Title: ODAD1 Outer dynein arm-docking complex subunit 1 in Bos taurus

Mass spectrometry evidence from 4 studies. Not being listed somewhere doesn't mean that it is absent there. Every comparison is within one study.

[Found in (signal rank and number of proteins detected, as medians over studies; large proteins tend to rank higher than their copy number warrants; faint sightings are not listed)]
sperm  rank 720 of 1700 (3 studies, 570 to 790)

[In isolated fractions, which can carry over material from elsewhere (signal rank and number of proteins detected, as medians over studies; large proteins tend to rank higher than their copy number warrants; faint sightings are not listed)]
oviduct, decellularized extracellular matrix  rank 400 of 2500 (1 study)

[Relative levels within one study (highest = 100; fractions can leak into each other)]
oviduct decellularized extracellular matrix 100

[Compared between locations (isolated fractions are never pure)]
endometrium vs oviduct, in Bos taurus decellularized extracellular matrix: quantified only in oviduct (n=10)